# F-box only protein 2 (FBXO2), Homo sapiens [Q9UK22] (entries 1 to 215 of 431)

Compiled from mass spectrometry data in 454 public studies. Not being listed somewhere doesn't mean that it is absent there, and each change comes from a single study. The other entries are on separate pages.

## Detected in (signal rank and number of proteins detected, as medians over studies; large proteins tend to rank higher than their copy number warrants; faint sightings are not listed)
* articular chondrocytes  rank 120 of 7200 (1 study)
* intestinal organoid monolayers (Homo sapiens with microbial community)  rank 220 of 6300 (1 study)
* cartilage chondrocytes  rank 160 of 3100 (1 study)
* medulla oblongata  rank 170 of 2900 (1 study)
* 2-cell embryo  rank 260 of 6100 (1 study)
* C3A cells  rank 190 of 3400 (1 study)
* brainstem  rank 220 of 4000 (1 study)
* germinal vesicle oocytes  rank 290 of 6000 (1 study)
* parietal cortex  rank 250 of 3700 (1 study)
* occipital cortex  rank 280 of 3800 (1 study)
* anterior lens capsule  rank 360 of 5500 (1 study)
* temporal lobe  rank 300 of 3800 (1 study)
* olfactory bulb  rank 280 of 3000 (2 studies, 180 to 380)
* brain  rank 350 of 4700 (5 studies, 260 to 1000)
* amygdala  rank 220 of 1700 (1 study)
* cerebral cortex  rank 400 of 5500 (5 studies, 280 to 1000)
* OVSAHO cells  rank 400 of 5000 (1 study)
* cartilage  rank 150 of 620 (1 study)
* choroid plexus organoids  rank 480 of 6300 (1 study)
* Huh7 cells (Homo sapiens with Zika virus)  rank 260 of 1800 (1 study)
* CaOV3 cells  rank 460 of 5000 (1 study)
* Purkinje cells  rank 380 of 3400 (1 study)
* premotor cortex  rank 400 of 3700 (1 study)
* substantia nigra  rank 380 of 3200 (4 studies, 200 to 560)
* Huh7 cells (Homo sapiens with Poliovirus)  rank 290 of 1800 (1 study)
* entorhinal cortex  rank 510 of 4800 (1 study)
* white matter  rank 340 of 2000 (6 studies, 110 to 1500)
* colon cancer cells  rank 600 of 6100 (1 study)
* blastocyst  rank 610 of 5800 (1 study)
* outer annulus fibrosus  rank 330 of 1500 (1 study)
* inner annulus fibrosus  rank 270 of 970 (1 study)
* H226 cells  rank 480 of 3100 (1 study)
* frontal cortex  rank 530 of 3500 (6 studies, 250 to 700)
* perirhinal cortex  rank 640 of 4900 (1 study)
* dentate gyrus  rank 660 of 4900 (1 study)
* HepAD38 cells  rank 630 of 4400 (1 study)
* HepG2 cells  rank 760 of 6200 (19 studies, middle half 480 to 1600)
* KURAMOCHI cells  rank 700 of 5100 (1 study)
* middle temporal gyrus  rank 570 of 3200 (1 study)
* jejunal enteroids  rank 830 of 6700 (1 study)
* cerebellum  rank 620 of 3700 (5 studies, 300 to 940)
* sensorimotor cortex  rank 580 of 3200 (1 study)
* SiHa cells  rank 390 of 1400 (1 study)
* hippocampus  rank 670 of 4100 (4 studies, 450 to 1000)
* CA1 region of hippocampus  rank 760 of 5300 (1 study)
* 3D intestinal model (Homo sapiens with Entamoeba histolytica)  rank 370 of 1200 (1 study)
* dorsolateral prefrontal cortex  rank 570 of 2800 (1 study)
* intestinal epithelial cell monolayers  rank 820 of 5500 (1 study)
* Huh7 cells (Homo sapiens with Dengue virus)  rank 480 of 1800 (1 study)
* NP/inner annulus fibrosus  rank 350 of 990 (1 study)
* articular cartilage  rank 710 of 3800 (2 studies, 320 to 1100)
* NCI-H2030 cells  rank 890 of 5600 (2 studies, 860 to 920)
* OV81.2 cells  rank 1000 of 7200 (1 study)
* iris  rank 640 of 2800 (1 study)
* SCC-25 cells  rank 700 of 3300 (1 study)
* high-grade glioma  rank 830 of 4600 (1 study)
* cervical squamous cell carcinoma cells  rank 990 of 6300 (1 study)
* iPSC-derived retinal pigment epithelium  rank 1100 of 7600 (1 study)
* trigeminal ganglion  rank 610 of 2300 (1 study)
* Caco-2 cells  rank 860 of 4500 (7 studies, 150 to 1600)
* HBEC3-KT cells  rank 880 of 4600 (1 study)
* Huh7 cells (Homo sapiens with Severe acute respiratory syndrome coronavirus 2)  rank 840 of 4200 (1 study)
* craniopharyngioma  rank 780 of 3600 (1 study)
* mammary xenograft tumor (Homo sapiens with Mus musculus)  rank 1200 of 8100 (1 study)
* nucleus pulposus  rank 380 of 830 (1 study)
* prefrontal cortex  rank 550 of 1600 (3 studies, 450 to 1700)
* SiHa cells (Homo sapiens with Human papillomavirus type 16)  rank 850 of 3900 (1 study)
* epiretinal membrane  rank 470 of 1200 (1 study)
* CHLA-266 cells  rank 730 of 2700 (1 study)
* motor cortex  rank 780 of 3000 (1 study)
* OECM-1 cells  rank 1200 of 6700 (1 study)
* OV231 cells  rank 1200 of 7200 (1 study)
* jejunal enterocytes  rank 1200 of 6200 (1 study)
* H1299 cells  rank 1100 of 5700 (2 studies, 790 to 1400)
* NCI-H838 cells  rank 830 of 3100 (1 study)
* retina  rank 970 of 4100 (2 studies, 750 to 1200)
* organotypic epidermis  rank 1300 of 6700 (1 study)
* oocytes  rank 680 of 1900 (1 study)
* induced hepatocytes  rank 1200 of 5900 (1 study)
* amnion  rank 730 of 2100 (1 study)
* limbal epithelial stem cells  rank 1100 of 4100 (1 study)
* dental pulp  rank 500 of 870 (1 study)
* bronchial epithelial cells  rank 1300 of 5500 (1 study)
* aortic valve  rank 1100 of 3800 (1 study)
* seminal vesicle  rank 730 of 1800 (1 study)
* Panc-1 cells  rank 1300 of 5900 (7 studies, 740 to 2100)
* 3D intestinal model  rank 570 of 1100 (1 study)
* enteroids  rank 1400 of 6300 (1 study)
* A431 cells  rank 1200 of 4400 (3 studies, 1200 to 2200)
* N/TERT keratinocytes  rank 1200 of 4700 (1 study)
* pancreatic duct-like organoids  rank 1300 of 5200 (2 studies, 920 to 1700)
* NCI-H1975 cells  rank 1300 of 5500 (2 studies, 1000 to 1600)
* A431/CCKBR cells  rank 1100 of 3500 (1 study)
* Caco-2 cells (Homo sapiens with Severe acute respiratory syndrome coronavirus 2)  rank 1300 of 5100 (4 studies, 1000 to 1700)
* tear fluid  rank 1100 of 3100 (4 studies, 690 to 2000)
* epidermis  rank 890 of 2100 (2 studies, 750 to 1000)
* cerebral organoids  rank 1500 of 6100 (5 studies, 630 to 4100)
* bronchial epithelial cells (Homo sapiens with Severe acute respiratory syndrome-related coronavirus)  rank 1500 of 5400 (1 study)
* iPSC-derived cardiomyocytes  rank 1600 of 6500 (3 studies, 1500 to 2400)
* HUVEC-CS cells  rank 1500 of 5900 (1 study)
* bronchial epithelial cells (Homo sapiens with Severe acute respiratory syndrome coronavirus 2)  rank 1500 of 5400 (1 study)
* retinal pigment epithelium  rank 1700 of 7100 (1 study)
* cerebrospinal fluid  rank 640 of 1000 (1 study)
* H4 neuroglioma cells  rank 1200 of 3500 (1 study)
* breast  rank 1600 of 5900 (3 studies, 1200 to 3200)
* exocrine pancreas  rank 1600 of 5800 (2 studies, 930 to 2200)
* skin organoid epidermis  rank 1700 of 7100 (1 study)
* DU145 cells  rank 1600 of 6000 (1 study)
* LM3 cells  rank 1500 of 5300 (1 study)
* lens  rank 650 of 980 (1 study)
* temporal cortex  rank 1500 of 4800 (2 studies, 1300 to 1600)
* meninges  rank 1000 of 2400 (1 study)
* exocrine pancreas parenchyma  rank 1600 of 5900 (1 study)
* pancreatic cancer cell lines  rank 1300 of 3500 (1 study)
* hepatocyte spheroids  rank 1200 of 3200 (3 studies, 1100 to 1800)
* jejunal mucosa  rank 1700 of 6400 (1 study)
* SNU-C5 cells (Homo sapiens with Escherichia coli)  rank 2100 of 9100 (1 study)
* HCT116 cells  rank 1600 of 5400 (30 studies, middle half 1100 to 2100)
* H441 cells  rank 1900 of 7700 (2 studies, 1800 to 2100)
* HPAC cells  rank 1700 of 6100 (1 study)
* BT12 cells  rank 1100 of 2400 (1 study)
* endometrium  rank 1400 of 4000 (1 study)
* epidermal keratinocytes  rank 820 of 1300 (1 study)
* iPSC-derived cardiomyocyte differentiation culture  rank 1500 of 4400 (1 study)
* VL-17A cells  rank 1800 of 6100 (1 study)
* sperm  rank 1600 of 4500 (6 studies, 1100 to 1600)
* Huh7 cells  rank 2000 of 7200 (9 studies, middle half 1700 to 2400)
* iPSC-derived midbrain dopaminergic neurons  rank 1900 of 6800 (2 studies, 1200 to 2700)
* NCI-H1650 cells  rank 1400 of 3300 (1 study)
* A2780 cells  rank 2000 of 7300 (3 studies, 1900 to 2300)
* HGEK-16 gingival keratinocytes (Homo sapiens with Aggregatibacter aphrophilus with Aggregatibacter actinomycetemcomitans)  rank 1400 of 3300 (1 study)
* ChiPS4 cells  rank 1500 of 3900 (1 study)
* SNU-C5 cells  rank 2200 of 8000 (1 study)
* HSC-6 cells  rank 1400 of 3200 (1 study)
* HepaRG cells  rank 1200 of 2200 (2 studies, 1000 to 1300)
* HGEK-16 gingival keratinocytes (Homo sapiens with Aggregatibacter aphrophilus)  rank 1400 of 3300 (1 study)
* induced neurons  rank 2000 of 6400 (5 studies, 1600 to 4500)
* HGEK-16 gingival keratinocytes (Homo sapiens with Aggregatibacter actinomycetemcomitans)  rank 1400 of 3300 (1 study)
* tumor interstitial fluid  rank 1200 of 2200 (1 study)
* pancreas  rank 1500 of 3600 (6 studies, 120 to 3800)
* adrenal medulla  rank 1300 of 2400 (1 study)
* HGEK-16 gingival keratinocytes  rank 1400 of 3100 (1 study)
* HMC3 cells  rank 2400 of 8200 (1 study)
* paraganglioma  rank 1600 of 3500 (1 study)
* Huh7 cells (Homo sapiens with SARS coronavirus)  rank 2100 of 6500 (1 study)
* iPSC-derived midbrain progenitor cells  rank 2200 of 6700 (1 study)
* SK-MEL-28 cells  rank 2800 of 11000 (1 study)
* keratinocytes  rank 1700 of 4000 (5 studies, 1100 to 1800)
* PC-3 cells  rank 2300 of 7500 (3 studies, 2000 to 3000)
* SCC13 cells  rank 1800 of 4400 (1 study)
* Capan-2 cells  rank 1300 of 2200 (1 study)
* trophoblast stem cells  rank 2000 of 5200 (2 studies, 1200 to 2800)
* ocular surface  rank 1100 of 1600 (1 study)
* brainstem organoids  rank 1600 of 3000 (1 study)
* colon organoids  rank 1900 of 4500 (2 studies, 1300 to 2600)
* SW480 cells  rank 2600 of 7900 (5 studies, 1600 to 5000)
* HCC1937 cells  rank 1900 of 4100 (1 study)
* skin  rank 2000 of 4600 (2 studies, 1700 to 2300)
* lymph node  rank 1300 of 2000 (1 study)
* midbrain organoids  rank 2400 of 6300 (1 study)
* T47D cells  rank 1800 of 3700 (2 studies, 1500 to 2100)
* bile duct  rank 2100 of 4600 (1 study)
* PANC-1 and stellate cell co-culture  rank 1400 of 2000 (1 study)
* OE19 cells  rank 1700 of 3200 (1 study)
* hepatic progenitor cells  rank 1800 of 3400 (1 study)
* OKF6/TERT1 cells  rank 2000 of 4100 (1 study)
* iPSC-derived dopaminergic neurons  rank 2900 of 8800 (1 study)
* liver spheroids  rank 2400 of 5900 (1 study)
* adrenal gland  rank 2200 of 4900 (2 studies, 1600 to 2800)
* alveolar type 2 epithelial cells  rank 1600 of 2600 (1 study)
* hippocampal graft (Homo sapiens with Mus musculus)  rank 2800 of 7600 (1 study)
* induced pluripotent stem cells  rank 2700 of 7300 (15 studies, middle half 1600 to 3500)
* iPSC-derived astrocytes  rank 2700 of 6900 (2 studies, 2500 to 2800)
* mesenchymal stem cells  rank 1800 of 3300 (1 study)
* colorectal cancer organoids  rank 2600 of 6400 (1 study)
* NCI-H292 cells  rank 2500 of 6000 (1 study)
* pluripotent stem cell-derived neurons  rank 2100 of 4100 (1 study)
* epidermis of skin equivalent  rank 2000 of 3700 (1 study)
* iPSC-derived neurons  rank 2700 of 6900 (5 studies, 890 to 4200)
* kidney tubulointerstitium  rank 2700 of 6800 (1 study)
* Calu-3 cells (Homo sapiens with Severe acute respiratory syndrome coronavirus 2)  rank 2800 of 7400 (1 study)
* mitral valve  rank 1800 of 3000 (1 study)
* TT cells  rank 3000 of 8100 (1 study)
* JSQ-3 cells  rank 1900 of 3300 (1 study)
* patient-derived tumoroids  rank 2800 of 6600 (1 study)
* H1944 cells  rank 1800 of 2700 (1 study)
* anus  rank 1800 of 2600 (1 study)
* 2102Ep cells  rank 2000 of 3200 (1 study)
* GAMG cells  rank 2800 of 6600 (1 study)
* MIA PaCa-2 cells  rank 2500 of 5200 (7 studies, 1400 to 4100)
* iPS cells  rank 3000 of 7100 (2 studies, 2700 to 3300)
* Calu-3 cells  rank 3100 of 7400 (1 study)
* right atrial appendage  rank 2300 of 3900 (1 study)
* cardiac organoids  rank 2100 of 3400 (1 study)
* metastatic pancreatic ductal adenocarcinoma tumor  rank 3100 of 7000 (1 study)
* cortical organoids  rank 2700 of 5400 (2 studies, 2700 to 2800)
* iPSC-derived cortical neurons  rank 2700 of 5500 (2 studies, 1400 to 4100)
* pheochromocytoma cells  rank 2200 of 3600 (1 study)
* H9 embryonic stem cells  rank 2500 of 4600 (1 study)
* Huh7 cells (Homo sapiens with MERS coronavirus)  rank 3100 of 6900 (1 study)
* glioblastoma  rank 2500 of 4300 (2 studies, 770 to 4300)
* lentoid bodies  rank 3700 of 8700 (1 study)
* medulloblastoma tumor  rank 3600 of 8300 (1 study)
* head and neck squamous cell carcinoma tumor  rank 3800 of 9200 (1 study)
* kidney  rank 2800 of 4800 (2 studies, 1700 to 3900)
* A549 cells (Homo sapiens with Severe acute respiratory syndrome coronavirus 2)  rank 2700 of 4500 (1 study)
* temporal artery  rank 2600 of 4200 (1 study)
* KYSE-270 cells  rank 3800 of 8300 (1 study)
* SCaBER cells  rank 3100 of 5400 (1 study)
* pancreatic islets  rank 2900 of 4700 (3 studies, 1800 to 3500)
* lung  rank 4200 of 9800 (2 studies, 2800 to 5700)
* thoracic aorta  rank 3600 of 6800 (1 study)
* LNCaP cells  rank 3600 of 6700 (3 studies, 2600 to 3800)
* HAP1 cells  rank 3700 of 7300 (6 studies, 2500 to 6000)
* pluripotent stem cells  rank 3300 of 5600 (1 study)